== Holliday junction branch migration complex subunit RuvB (ruvB), Mycolicibacterium smegmatis ==

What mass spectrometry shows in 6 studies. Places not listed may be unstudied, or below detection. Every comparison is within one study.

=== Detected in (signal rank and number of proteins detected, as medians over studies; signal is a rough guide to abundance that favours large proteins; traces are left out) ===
* cultured cells [#1500 of 3200 (6 studies, 470 to 2100)]

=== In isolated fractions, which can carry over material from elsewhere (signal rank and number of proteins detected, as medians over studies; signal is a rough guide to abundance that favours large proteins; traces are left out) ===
* cultured cells, ribosomes [#200 of 3100 (1 study)]

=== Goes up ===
* heat shock 45 °C for 3 h vs 37 °C, wild type, in Mycolicibacterium smegmatis MC2 155 cultures grown in 7H9 medium: 1.6-fold (n=3)

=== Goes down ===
* altRP complement vs ΔaltRP mutant, both zinc-limited, in Mycolicibacterium smegmatis mc2155 altRP deletion mutant complemented with altRP in trans cultures vs Mycolicibacterium smegmatis mc2155 altRP operon deletion mutant cultures: quantified only in ΔaltRP zinc-limited (n=3)